**Nucleoporin 205 (NUP205), Gallus gallus [E1BV83]**

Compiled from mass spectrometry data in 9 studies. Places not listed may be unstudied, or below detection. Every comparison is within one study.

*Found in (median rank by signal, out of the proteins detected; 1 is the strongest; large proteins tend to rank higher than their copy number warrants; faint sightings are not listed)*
* bursa of Fabricius (Gallus gallus with Reticuloendotheliosis virus): #370 of 5600 (1 study)
* DT40 cells: #440 of 5100 (2 studies, 290 to 580)
* chondrogenic micromass culture: #750 of 5900 (1 study)
* midbrain: #980 of 5800 (1 study)
* embryonic fibroblasts: #1000 of 2300 (1 study)
* brain: #1800 of 6300 (1 study)
* liver: #2200 of 5300 (1 study)

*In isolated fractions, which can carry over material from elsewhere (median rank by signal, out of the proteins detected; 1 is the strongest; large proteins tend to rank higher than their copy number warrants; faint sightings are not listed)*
* DT40 cells, chromatin: #390 of 4200 (1 study)

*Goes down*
* chondrogenic micromass cultures from chicken embryonic limb bud chondroprogenitor cells; day 15 vs day 1 of chondrogenic culture: 1.8-fold (n=3)
* chondrogenic micromass cultures from chicken embryonic limb bud chondroprogenitor cells; day 6 vs day 1 of chondrogenic culture: 1.8-fold (n=3)

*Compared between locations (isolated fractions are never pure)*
* Gallus gallus embryo cells; migrasomes (trypsin) vs cell body: 1.4-fold lower (n=2)